# NADP-dependent glyceraldehyde-3-phosphate dehydrogenase (VIT_04s0008g05810) in Vitis vinifera

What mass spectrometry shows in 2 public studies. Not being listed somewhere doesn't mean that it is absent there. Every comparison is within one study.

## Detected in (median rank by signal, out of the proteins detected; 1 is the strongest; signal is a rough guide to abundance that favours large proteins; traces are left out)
young leaf (Vitis vinifera with Grapevine red blotch virus) — rank 740 of 2400 (1 study)
young leaf — rank 840 of 2400 (1 study)
berry mesocarp — rank 700 of 1400 (1 study)
leaf — rank 1700 of 2900 (1 study)
leaf (Vitis vinifera with Grapevine red blotch virus) — rank 1900 of 3000 (1 study)
leaf petiole (Vitis vinifera with Grapevine red blotch virus) — rank 2500 of 4000 (1 study)